Plasmodium falciparum PF3D7_1465200 (Mediator of RNA polymerase II transcription subunit 4, putative)

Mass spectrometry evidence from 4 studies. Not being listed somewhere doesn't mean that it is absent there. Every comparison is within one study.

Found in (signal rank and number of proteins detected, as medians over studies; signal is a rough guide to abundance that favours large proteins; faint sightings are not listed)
• cultured cells  rank 1900 of 3800 (2 studies, 1500 to 2400)
• cultured cells (Plasmodium falciparum with Homo sapiens)  rank 1600 of 2600 (1 study)
• asexual blood stage (Plasmodium falciparum with Homo sapiens)  rank 2500 of 5900 (1 study)
• gametocytes  rank 2400 of 4300 (1 study)